**A0A0K8RCM1 putative sorting nexin snx6/tfaf2, Ixodes ricinus**

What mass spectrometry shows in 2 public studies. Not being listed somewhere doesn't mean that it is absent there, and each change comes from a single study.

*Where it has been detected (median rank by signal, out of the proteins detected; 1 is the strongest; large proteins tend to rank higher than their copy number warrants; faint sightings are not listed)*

  midgut: no. 440 of 930 (2 studies, 370 to 510)

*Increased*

  midgut of adult female Ixodes ricinus ticks | 3 days of feeding vs unfed | 2.2x (n=3)
  midgut of adult female Ixodes ricinus ticks | 5 days of feeding vs unfed | 3.3x (n=3)

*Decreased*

  midgut of adult female Ixodes ricinus ticks | 6 days after detachment vs unfed | 4.2x (n=3)